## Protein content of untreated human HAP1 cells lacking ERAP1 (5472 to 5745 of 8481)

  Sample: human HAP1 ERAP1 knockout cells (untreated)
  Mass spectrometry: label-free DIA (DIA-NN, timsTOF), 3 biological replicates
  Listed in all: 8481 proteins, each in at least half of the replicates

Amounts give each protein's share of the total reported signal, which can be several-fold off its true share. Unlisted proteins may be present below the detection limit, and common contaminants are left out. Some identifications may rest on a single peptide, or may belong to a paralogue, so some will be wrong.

| gene | protein id | protein | abundance (ppm) | seen in |
| --- | --- | --- | --- | --- |
| HPS5 | Q9UPZ3 | BLOC-2 complex member HPS5 | 27 | 3/3 |
| CYSTM1 | Q9H1C7 | Cysteine-rich and transmembrane domain-containing protein 1 | 27 | 3/3 |
| HEATR5B | Q9P2D3 | HEAT repeat-containing protein 5B | 27 | 3/3 |
| UGCG | Q16739 | Ceramide glucosyltransferase | 27 | 3/3 |
| STIM2 | Q9P246 | Stromal interaction molecule 2 | 27 | 3/3 |
| MBTPS2 | O43462 | Membrane-bound transcription factor site-2 protease | 27 | 3/3 |
| D2HGDH | Q8N465 | D-2-hydroxyglutarate dehydrogenase, mitochondrial | 27 | 3/3 |
| HERC5 | Q9UII4 | E3 ISG15--protein ligase HERC5 | 27 | 3/3 |
| SNTB1 | Q13884 | Beta-1-syntrophin | 27 | 3/3 |
| PCCA | P05165 | Propionyl-CoA carboxylase alpha chain, mitochondrial | 27 | 3/3 |
| STON1 | Q9Y6Q2 | Stonin-1 | 27 | 3/3 |
| DHRS11 | Q6UWP2 | Dehydrogenase/reductase SDR family member 11 | 27 | 3/3 |
| MCUB | Q9NWR8 | Calcium uniporter regulatory subunit MCUb, mitochondrial | 27 | 3/3 |
| MTBP | Q96DY7 | Mdm2-binding protein | 27 | 3/3 |
| NSMAF | Q92636 | Protein FAN | 27 | 3/3 |
| HDAC9 | Q9UKV0 | Histone deacetylase 9 | 27 | 3/3 |
| PYROXD1 | Q8WU10 | Pyridine nucleotide-disulfide oxidoreductase domain-containing protein 1 | 27 | 3/3 |
| JMY | Q8N9B5 | Junction-mediating and -regulatory protein | 27 | 3/3 |
| GTPBP8 | Q8N3Z3 | GTP-binding protein 8 | 27 | 3/3 |
| FBXL6 | Q8N531 | F-box/LRR-repeat protein 6 | 27 | 3/3 |
| CHURC1 | Q8WUH1 | Protein Churchill | 27 | 3/3 |
| ZNF830 | Q96NB3 | Zinc finger protein 830 | 27 | 3/3 |
| MMS22L | Q6ZRQ5 | Protein MMS22-like | 27 | 3/3 |
| ISG20L2 | Q9H9L3 | Interferon-stimulated 20 kDa exonuclease-like 2 | 27 | 3/3 |
| JAK1 | P23458 | Tyrosine-protein kinase JAK1 | 27 | 3/3 |
| NKAP | Q8N5F7 | NF-kappa-B-activating protein | 27 | 3/3 |
| DENND1A | Q8TEH3 | DENN domain-containing protein 1A | 27 | 3/3 |
| TSC22D2 | O75157 | TSC22 domain family protein 2 | 27 | 3/3 |
| SLC35E1 | Q96K37 | Solute carrier family 35 member E1 | 27 | 3/3 |
| MEX3C | Q5U5Q3 | RNA-binding E3 ubiquitin-protein ligase MEX3C | 27 | 3/3 |
| LRCH1 | Q9Y2L9 | Leucine-rich repeat and calponin homology domain-containing protein 1 | 27 | 3/3 |
| UIMC1 | Q96RL1 | BRCA1-A complex subunit RAP80 | 27 | 3/3 |
| LGALS8 | O00214 | Galectin-8 | 27 | 3/3 |
| PEX19 | P40855 | Peroxisomal biogenesis factor 19 | 27 | 3/3 |
| PIP4P1 | Q86T03 | Type 1 phosphatidylinositol 4,5-bisphosphate 4-phosphatase | 27 | 3/3 |
| SNIP1 | Q8TAD8 | Smad nuclear-interacting protein 1 | 27 | 3/3 |
| TAPT1 | Q6NXT6 | Transmembrane anterior posterior transformation protein 1 homolog | 27 | 3/3 |
| AMD1 | P17707 | S-adenosylmethionine decarboxylase proenzyme | 27 | 3/3 |
| PKNOX1 | P55347 | Homeobox protein PKNOX1 | 27 | 3/3 |
| FAM241B | Q96D05 | Protein FAM241B | 27 | 3/3 |
| MEAK7 | Q6P9B6 | MTOR-associated protein MEAK7 | 27 | 3/3 |
| BRPF1 | P55201 | Peregrin | 27 | 3/3 |
| MTMR3 | Q13615 | Phosphatidylinositol-3,5-bisphosphate 3-phosphatase MTMR3 | 27 | 3/3 |
| IMPACT | Q9P2X3 | Protein IMPACT | 27 | 3/3 |
| FAM98C | Q17RN3 | Protein FAM98C | 27 | 3/3 |
| ATXN7L3B | Q96GX2 | Ataxin-7-like protein 3B | 27 | 3/3 |
| MMACHC | Q9Y4U1 | Cyanocobalamin reductase / alkylcobalamin dealkylase | 27 | 3/3 |
| STK3 | Q13188 | Serine/threonine-protein kinase 3 | 27 | 3/3 |
| PARP9 | Q8IXQ6 | Protein mono-ADP-ribosyltransferase PARP9 | 27 | 3/3 |
| PRKAR2B | P31323 | cAMP-dependent protein kinase type II-beta regulatory subunit | 27 | 3/3 |
| ASXL2 | Q76L83 | Putative Polycomb group protein ASXL2 | 27 | 3/3 |
| MCM10 | Q7L590 | Protein MCM10 homolog | 27 | 3/3 |
| ACBD5 | Q5T8D3 | Acyl-CoA-binding domain-containing protein 5 | 27 | 3/3 |
| EEF1AKMT2 | Q5JPI9 | EEF1A lysine methyltransferase 2 | 27 | 3/3 |
| PLEKHA2 | Q9HB19 | Pleckstrin homology domain-containing family A member 2 | 27 | 3/3 |
| ZYG11B | Q9C0D3 | Protein zyg-11 homolog B | 27 | 3/3 |
| WDR45 | Q9Y484 | WD repeat domain phosphoinositide-interacting protein 4 | 27 | 3/3 |
| ITPKA | P23677 | Inositol-trisphosphate 3-kinase A | 27 | 3/3 |
| ZBTB33 | Q86T24 | Transcriptional regulator Kaiso | 27 | 3/3 |
| SNTA1 | Q13424 | Alpha-1-syntrophin | 27 | 3/3 |
| RETREG1 | Q9H6L5 | Reticulophagy regulator 1 | 27 | 3/3 |
| CCT6B | Q92526 | T-complex protein 1 subunit zeta-2 | 27 | 3/3 |
| TENT4B | Q8NDF8 | Terminal nucleotidyltransferase 4B | 27 | 3/3 |
| TBC1D2B | Q9UPU7 | TBC1 domain family member 2B | 27 | 3/3 |
| SYT2 | Q8N9I0 | Synaptotagmin-2 | 27 | 3/3 |
| BCKDK | O14874 | Branched-chain alpha-ketoacid dehydrogenase kinase | 27 | 3/3 |
| PIGG | Q5H8A4 | GPI ethanolamine phosphate transferase 2, catalytic subunit | 27 | 3/3 |
| TTC7B | Q86TV6 | Tetratricopeptide repeat protein 7B | 27 | 3/3 |
| RCOR2 | Q8IZ40 | REST corepressor 2 | 27 | 3/3 |
| DCP1B | Q8IZD4 | mRNA-decapping enzyme 1B | 27 | 3/3 |
| AJUBA | Q96IF1 | LIM domain-containing protein ajuba | 27 | 3/3 |
| FAM76A | Q8TAV0 | Protein FAM76A | 27 | 3/3 |
| MAPK9 | P45984 | Mitogen-activated protein kinase 9 | 27 | 3/3 |
| PHKG2 | P15735 | Phosphorylase b kinase gamma catalytic chain, liver/testis isoform | 27 | 3/3 |
| LLGL2 | Q6P1M3 | LLGL scribble cell polarity complex component 2 | 27 | 3/3 |
| NRP1 | O14786 | Neuropilin-1 | 27 | 3/3 |
| MED19 | A0JLT2 | Mediator of RNA polymerase II transcription subunit 19 | 27 | 3/3 |
| KIF3B | O15066 | Kinesin-like protein KIF3B | 27 | 3/3 |
| ARHGEF26 | Q96DR7 | Rho guanine nucleotide exchange factor 26 | 27 | 3/3 |
| SIRPB1 | O00241 | Signal-regulatory protein beta-1 | 27 | 3/3 |
| KRAS | P01116 | GTPase KRas | 27 | 3/3 |
| RBIS | Q8N0T1 | Ribosomal biogenesis factor | 27 | 3/3 |
| MRPL51 | Q4U2R6 | Large ribosomal subunit protein mL51 | 27 | 3/3 |
| PCGF6 | Q9BYE7 | Polycomb group RING finger protein 6 | 27 | 3/3 |
| GOLGA1 | Q92805 | Golgin subfamily A member 1 | 27 | 3/3 |
| KANK2 | Q63ZY3 | KN motif and ankyrin repeat domain-containing protein 2 | 26 | 3/3 |
| ATRAID | Q6UW56 | All-trans retinoic acid-induced differentiation factor | 26 | 2/3 |
| TAF5L | O75529 | TAF5-like RNA polymerase II p300/CBP-associated factor-associated factor 65 kDa subunit 5L | 26 | 3/3 |
| SIPA1 | Q96FS4 | Signal-induced proliferation-associated protein 1 | 26 | 3/3 |
| ODF2 | Q5BJF6 | Outer dense fiber protein 2 | 26 | 3/3 |
| POFUT2 | Q9Y2G5 | GDP-fucose protein O-fucosyltransferase 2 | 26 | 3/3 |
| BLOC1S1 | P78537 | Biogenesis of lysosome-related organelles complex 1 subunit 1 | 26 | 3/3 |
| PEAK1 | Q9H792 | Inactive tyrosine-protein kinase PEAK1 | 26 | 3/3 |
| PBX1 | P40424 | Pre-B-cell leukemia transcription factor 1 | 26 | 3/3 |
| SCD5 | Q86SK9 | Stearoyl-CoA desaturase 5 | 26 | 3/3 |
| PARS2 | Q7L3T8 | Probable proline--tRNA ligase, mitochondrial | 26 | 3/3 |
| ZNF22 | P17026 | Zinc finger protein 22 | 26 | 3/3 |
| FAM76B | Q5HYJ3 | Protein FAM76B | 26 | 3/3 |
| OSBPL10 | Q9BXB5 | Oxysterol-binding protein-related protein 10 | 26 | 3/3 |
| TMEM260 | Q9NX78 | Protein O-mannosyl-transferase TMEM260 | 26 | 3/3 |
| OXR1 | Q8N573 | Oxidation resistance protein 1 | 26 | 3/3 |
| AP4S1 | Q9Y587 | AP-4 complex subunit sigma-1 | 26 | 3/3 |
| FBXO4 | Q9UKT5 | F-box only protein 4 | 26 | 3/3 |
| DAB2 | P98082 | Disabled homolog 2 | 26 | 3/3 |
| B3GALT6 | Q96L58 | Beta-1,3-galactosyltransferase 6 | 26 | 3/3 |
| CLGN | O14967 | Calmegin | 26 | 3/3 |
| ARAP3 | Q8WWN8 | Arf-GAP with Rho-GAP domain, ANK repeat and PH domain-containing protein 3 | 26 | 3/3 |
| CLCN3 | P51790 | H(+)/Cl(-) exchange transporter 3 | 26 | 3/3 |
| NOCT | Q9UK39 | Nocturnin | 26 | 3/3 |
| GALT | P07902 | Galactose-1-phosphate uridylyltransferase | 26 | 3/3 |
| SVIL | O95425 | Supervillin | 26 | 3/3 |
| DDX59 | Q5T1V6 | Probable ATP-dependent RNA helicase DDX59 | 26 | 3/3 |
| STK32C | Q86UX6 | Serine/threonine-protein kinase 32C | 26 | 3/3 |
| NT5C3B | Q969T7 | 7-methylguanosine phosphate-specific 5'-nucleotidase | 26 | 3/3 |
| MCEE | Q96PE7 | Methylmalonyl-CoA epimerase, mitochondrial | 26 | 3/3 |
| PRCC | Q92733 | Proline-rich protein PRCC | 26 | 3/3 |
| PRNP | P04156 | Major prion protein | 26 | 3/3 |
| NR2C2 | P49116 | Nuclear receptor subfamily 2 group C member 2 | 26 | 3/3 |
| BAZ2B | Q9UIF8 | Bromodomain adjacent to zinc finger domain protein 2B | 26 | 3/3 |
| HPS3 | Q969F9 | BLOC-2 complex member HPS3 | 26 | 3/3 |
| KIF18A | Q8NI77 | Kinesin-like protein KIF18A | 26 | 3/3 |
| CD151 | P48509 | CD151 antigen | 26 | 3/3 |
| N4BP1 | O75113 | NEDD4-binding protein 1 | 26 | 3/3 |
| RUFY2 | Q8WXA3 | RUN and FYVE domain-containing protein 2 | 26 | 3/3 |
| ZCCHC17 | Q9NP64 | Zinc finger CCHC domain-containing protein 17 | 26 | 3/3 |
| ANAPC15 | P60006 | Anaphase-promoting complex subunit 15 | 26 | 3/3 |
| TRUB2 | O95900 | Pseudouridylate synthase TRUB2, mitochondrial | 26 | 3/3 |
| CENPI | Q92674 | Centromere protein I | 26 | 3/3 |
| DPH7 | Q9BTV6 | Diphthine methyltransferase | 26 | 3/3 |
| METTL26 | Q96S19 | Methyltransferase-like 26 | 26 | 3/3 |
| MRPS30 | Q9NP92 | Large ribosomal subunit protein mL65 | 26 | 3/3 |
| PALS1 | Q8N3R9 | Protein PALS1 | 26 | 3/3 |
| NANP | Q8TBE9 | N-acylneuraminate-9-phosphatase | 26 | 3/3 |
| SLC43A1 | O75387 | Large neutral amino acids transporter small subunit 3 | 26 | 3/3 |
| ZNF146 | Q15072 | Zinc finger protein OZF | 26 | 3/3 |
| BANP | Q8N9N5 | Protein BANP | 26 | 3/3 |
| MSL1 | Q68DK7 | Male-specific lethal 1 homolog | 26 | 3/3 |
| RBFA | Q8N0V3 | Putative ribosome-binding factor A, mitochondrial | 26 | 3/3 |
| NR2F1 | P10589 | COUP transcription factor 1 | 26 | 3/3 |
| GYG2 | O15488 | Glycogenin-2 | 26 | 3/3 |
| RBSN | Q9H1K0 | Rabenosyn-5 | 26 | 3/3 |
| DENND4A | Q7Z401 | C-myc promoter-binding protein | 26 | 3/3 |
| GMPR | P36959 | GMP reductase 1 | 26 | 3/3 |
| UPP1 | Q16831 | Uridine phosphorylase 1 | 26 | 3/3 |
| VANGL1 | Q8TAA9 | Vang-like protein 1 | 26 | 3/3 |
| DNAJB2 | P25686 | DnaJ homolog subfamily B member 2 | 26 | 3/3 |
| KAT6A | Q92794 | Histone acetyltransferase KAT6A | 26 | 3/3 |
| KLHDC3 | Q9BQ90 | Kelch domain-containing protein 3 | 26 | 3/3 |
| ZFP36L2 | P47974 | mRNA decay activator protein ZFP36L2 | 26 | 3/3 |
| TECPR2 | O15040 | Tectonin beta-propeller repeat-containing protein 2 | 26 | 3/3 |
| ALG11 | Q2TAA5 | GDP-Man:Man(3)GlcNAc(2)-PP-Dol alpha-1,2-mannosyltransferase | 26 | 3/3 |
| RAPGEF1 | Q13905 | Rap guanine nucleotide exchange factor 1 | 26 | 3/3 |
| GCC2 | Q8IWJ2 | GRIP and coiled-coil domain-containing protein 2 | 26 | 3/3 |
| ASB1 | Q9Y576 | Ankyrin repeat and SOCS box protein 1 | 26 | 3/3 |
| PTPRA | P18433 | Receptor-type tyrosine-protein phosphatase alpha | 26 | 3/3 |
| STARD3NL | O95772 | STARD3 N-terminal-like protein | 26 | 3/3 |
| ZBTB21 | Q9ULJ3 | Zinc finger and BTB domain-containing protein 21 | 26 | 3/3 |
| GPC6 | Q9Y625 | Glypican-6 | 26 | 3/3 |
| SEPSECS | Q9HD40 | O-phosphoseryl-tRNA(Sec) selenium transferase | 26 | 3/3 |
| SLC12A4 | Q9UP95 | Solute carrier family 12 member 4 | 26 | 3/3 |
| FREM2 | Q5SZK8 | FRAS1-related extracellular matrix protein 2 | 26 | 3/3 |
| ZFAND3 | Q9H8U3 | AN1-type zinc finger protein 3 | 26 | 3/3 |
| SVIP | Q8NHG7 | Small VCP/p97-interacting protein | 26 | 3/3 |
| MSX2 | P35548 | Homeobox protein MSX-2 | 26 | 3/3 |
| POLR2M | P0CAP2 | DNA-directed RNA polymerase II subunit GRINL1A | 26 | 3/3 |
| SCAP | Q12770 | Sterol regulatory element-binding protein cleavage-activating protein | 26 | 3/3 |
| PATJ | Q8NI35 | InaD-like protein | 26 | 3/3 |
| EMSY | Q7Z589 | BRCA2-interacting transcriptional repressor EMSY | 26 | 3/3 |
| LRCH3 | Q96II8 | DISP complex protein LRCH3 | 26 | 3/3 |
| NDUFAF5 | Q5TEU4 | Arginine-hydroxylase NDUFAF5, mitochondrial | 26 | 3/3 |
| IBTK | Q9P2D0 | Inhibitor of Bruton tyrosine kinase | 26 | 3/3 |
| RAP2C | Q9Y3L5 | Ras-related protein Rap-2c | 26 | 3/3 |
| MRTFB | Q9ULH7 | Myocardin-related transcription factor B | 26 | 3/3 |
| SGTB | Q96EQ0 | Small glutamine-rich tetratricopeptide repeat-containing protein beta | 26 | 3/3 |
| TRAPPC10 | P48553 | Trafficking protein particle complex subunit 10 | 26 | 3/3 |
| MSL2 | Q9HCI7 | E3 ubiquitin-protein ligase MSL2 | 26 | 3/3 |
| NUB1 | Q9Y5A7 | NEDD8 ultimate buster 1 | 26 | 3/3 |
| ETNK1 | Q9HBU6 | Ethanolamine kinase 1 | 26 | 3/3 |
| NEIL2 | Q969S2 | Endonuclease 8-like 2 | 26 | 3/3 |
| RAB42 | Q8N4Z0 | Ras-related protein Rab-42 | 26 | 3/3 |
| PNMA2 | Q9UL42 | Paraneoplastic antigen Ma2 | 26 | 3/3 |
| MED27 | Q6P2C8 | Mediator of RNA polymerase II transcription subunit 27 | 26 | 3/3 |
| MCRS1 | Q96EZ8 | Microspherule protein 1 | 26 | 3/3 |
| TRIM47 | Q96LD4 | E3 ubiquitin-protein ligase TRIM47 | 26 | 3/3 |
| GOLM1 | Q8NBJ4 | Golgi membrane protein 1 | 25 | 3/3 |
| KXD1 | Q9BQD3 | KxDL motif-containing protein 1 | 25 | 3/3 |
| RASAL2 | Q9UJF2 | Ras GTPase-activating protein nGAP | 25 | 3/3 |
| GSDME | O60443 | Gasdermin-E | 25 | 3/3 |
| GALNT7 | Q86SF2 | N-acetylgalactosaminyltransferase 7 | 25 | 3/3 |
| COG2 | Q14746 | Conserved oligomeric Golgi complex subunit 2 | 25 | 3/3 |
| DNAJC6 | O75061 | Auxilin | 25 | 3/3 |
| FAM118A | Q9NWS6 | Protein FAM118A | 25 | 3/3 |
| ZEB1 | P37275 | Zinc finger E-box-binding homeobox 1 | 25 | 3/3 |
| SEZ6L2 | Q6UXD5 | Seizure 6-like protein 2 | 25 | 3/3 |
| SRR | Q9GZT4 | Serine racemase | 25 | 3/3 |
| PHYH | O14832 | Phytanoyl-CoA dioxygenase, peroxisomal | 25 | 3/3 |
| ARHGEF11 | O15085 | Rho guanine nucleotide exchange factor 11 | 25 | 3/3 |
| STBD1 | O95210 | Starch-binding domain-containing protein 1 | 25 | 3/3 |
| BLOC1S3 | Q6QNY0 | Biogenesis of lysosome-related organelles complex 1 subunit 3 | 25 | 3/3 |
| SMCR8 | Q8TEV9 | Guanine nucleotide exchange protein SMCR8 | 25 | 3/3 |
| EML1 | O00423 | Echinoderm microtubule-associated protein-like 1 | 25 | 3/3 |
| ASAP1 | Q9ULH1 | Arf-GAP with SH3 domain, ANK repeat and PH domain-containing protein 1 | 25 | 3/3 |
| FASTKD1 | Q53R41 | FAST kinase domain-containing protein 1, mitochondrial | 25 | 3/3 |
| VPS41 | P49754 | Vacuolar protein sorting-associated protein 41 homolog | 25 | 3/3 |
| SLC38A1 | Q9H2H9 | Sodium-coupled neutral amino acid symporter 1 | 25 | 3/3 |
| SIPA1L1 | O43166 | Signal-induced proliferation-associated 1-like protein 1 | 25 | 3/3 |
| FGFR1OP2 | Q9NVK5 | FGFR1 oncogene partner 2 | 25 | 3/3 |
| DNAJA4 | Q8WW22 | DnaJ homolog subfamily A member 4 | 25 | 3/3 |
| P3H3 | Q8IVL6 | Prolyl 3-hydroxylase 3 | 25 | 3/3 |
| PRKRIP1 | Q9H875 | PRKR-interacting protein 1 | 25 | 3/3 |
| MINDY3 | Q9H8M7 | Ubiquitin carboxyl-terminal hydrolase MINDY-3 | 25 | 3/3 |
| CHKA | P35790 | Choline kinase alpha | 25 | 3/3 |
| KIFAP3 | Q92845 | Kinesin-associated protein 3 | 25 | 3/3 |
| NEMP1 | O14524 | Nuclear envelope integral membrane protein 1 | 25 | 3/3 |
| FNBP1L | Q5T0N5 | Formin-binding protein 1-like | 25 | 3/3 |
| TJAP1 | Q5JTD0 | Tight junction-associated protein 1 | 25 | 3/3 |
| BLTP3B | A0JNW5 | Bridge-like lipid transfer protein family member 3B | 25 | 3/3 |
| HAUS3 | Q68CZ6 | HAUS augmin-like complex subunit 3 | 25 | 3/3 |
| ATP6V1F | Q16864 | V-type proton ATPase subunit F | 25 | 3/3 |
| CTDSP1 | Q9GZU7 | Carboxy-terminal domain RNA polymerase II polypeptide A small phosphatase 1 | 25 | 3/3 |
| SENP5 | Q96HI0 | Sentrin-specific protease 5 | 25 | 3/3 |
| DHRS3 | O75911 | Short-chain dehydrogenase/reductase 3 | 25 | 3/3 |
| SENP2 | Q9HC62 | Sentrin-specific protease 2 | 25 | 3/3 |
| PDRG1 | Q9NUG6 | p53 and DNA damage-regulated protein 1 | 25 | 3/3 |
| TLE5 | Q08117 | TLE family member 5 | 25 | 3/3 |
| LRRC8E | Q6NSJ5 | Volume-regulated anion channel subunit LRRC8E | 25 | 3/3 |
| SAMD4B | Q5PRF9 | Protein Smaug homolog 2 | 25 | 3/3 |
| PHLPP1 | O60346 | PH domain leucine-rich repeat-containing protein phosphatase 1 | 25 | 3/3 |
| GTF2H1 | P32780 | General transcription factor IIH subunit 1 | 25 | 3/3 |
| PIK3CA | P42336 | Phosphatidylinositol 4,5-bisphosphate 3-kinase catalytic subunit alpha isoform | 25 | 3/3 |
| DPH6 | Q7L8W6 | Diphthine--ammonia ligase | 25 | 3/3 |
| ALAS1 | P13196 | 5-aminolevulinate synthase, non-specific, mitochondrial | 25 | 3/3 |
| MDP1 | Q86V88 | Magnesium-dependent phosphatase 1 | 25 | 3/3 |
| DIRAS1 | O95057 | GTP-binding protein Di-Ras1 | 25 | 3/3 |
| MGRN1 | O60291 | E3 ubiquitin-protein ligase MGRN1 | 25 | 3/3 |
| ASMTL | O95671 | Probable bifunctional dTTP/UTP pyrophosphatase/methyltransferase protein | 25 | 3/3 |
| ENTR1 | Q96C92 | Endosome-associated-trafficking regulator 1 | 25 | 3/3 |
| SGO2 | Q562F6 | Shugoshin 2 | 25 | 3/3 |
| ALKBH3 | Q96Q83 | Alpha-ketoglutarate-dependent dioxygenase alkB homolog 3 | 25 | 3/3 |
| TCEAL3 | Q969E4 | Transcription elongation factor A protein-like 3 | 25 | 3/3 |
| KLRG2 | A4D1S0 | Killer cell lectin-like receptor subfamily G member 2 | 25 | 3/3 |
| RPUSD3 | Q6P087 | Mitochondrial mRNA pseudouridine synthase RPUSD3 | 25 | 3/3 |
| ABCB6 | Q9NP58 | ATP-binding cassette sub-family B member 6 | 25 | 2/3 |
| ERCC5 | P28715 | DNA excision repair protein ERCC-5 | 25 | 3/3 |
| VPS54 | Q9P1Q0 | Vacuolar protein sorting-associated protein 54 | 25 | 3/3 |
| ARHGEF17 | Q96PE2 | Rho guanine nucleotide exchange factor 17 | 25 | 3/3 |
| TUSC2 | O75896 | Tumor suppressor candidate 2 | 25 | 3/3 |
| TOR3A | Q9H497 | Torsin-3A | 25 | 3/3 |
| NFIB | O00712 | Nuclear factor 1 B-type | 25 | 3/3 |
| RPS19BP1 | Q86WX3 | Active regulator of SIRT1 | 25 | 3/3 |
| IPO13 | O94829 | Importin-13 | 25 | 3/3 |
| PIGW | Q7Z7B1 | Glucosaminyl-phosphatidylinositol-acyltransferase PIGW | 25 | 3/3 |
| WWTR1 | Q9GZV5 | WW domain-containing transcription regulator protein 1 | 25 | 2/3 |
| ZBTB7A | O95365 | Zinc finger and BTB domain-containing protein 7A | 25 | 3/3 |
| TIMM22 | Q9Y584 | Mitochondrial import inner membrane translocase subunit Tim22 | 25 | 3/3 |
| CCDC14 | Q49A88 | Coiled-coil domain-containing protein 14 | 25 | 3/3 |
| DMD | P11532 | Dystrophin | 25 | 3/3 |
| DTX3L | Q8TDB6 | E3 ubiquitin-protein ligase DTX3L | 25 | 3/3 |
| TRERF1 | Q96PN7 | Transcriptional-regulating factor 1 | 25 | 3/3 |
| SLC7A6 | Q92536 | Y+L amino acid transporter 2 | 25 | 3/3 |
| EVI5 | O60447 | Ecotropic viral integration site 5 protein homolog | 25 | 3/3 |
| SGSH | P51688 | N-sulphoglucosamine sulphohydrolase | 25 | 3/3 |
| KIF21A | Q7Z4S6 | Kinesin-like protein KIF21A | 25 | 3/3 |
| ANKRD27 | Q96NW4 | Ankyrin repeat domain-containing protein 27 | 25 | 3/3 |
| NFX1 | Q12986 | Transcriptional repressor NF-X1 | 25 | 3/3 |
| STARD3 | Q14849 | StAR-related lipid transfer protein 3 | 25 | 3/3 |
| GTPBP2 | Q9BX10 | GTP-binding protein 2 | 25 | 3/3 |
| WDR81 | Q562E7 | WD repeat-containing protein 81 | 25 | 3/3 |
| TRMU | O75648 | Mitochondrial tRNA-specific 2-thiouridylase 1 | 25 | 3/3 |
| DHX34 | Q14147 | Probable ATP-dependent RNA helicase DHX34 | 25 | 3/3 |
| CENPU | Q71F23 | Centromere protein U | 25 | 3/3 |
| SNAPIN | O95295 | SNARE-associated protein Snapin | 25 | 3/3 |
| RALGPS2 | Q86X27 | Ras-specific guanine nucleotide-releasing factor RalGPS2 | 25 | 3/3 |
| NUMBL | Q9Y6R0 | Numb-like protein | 25 | 3/3 |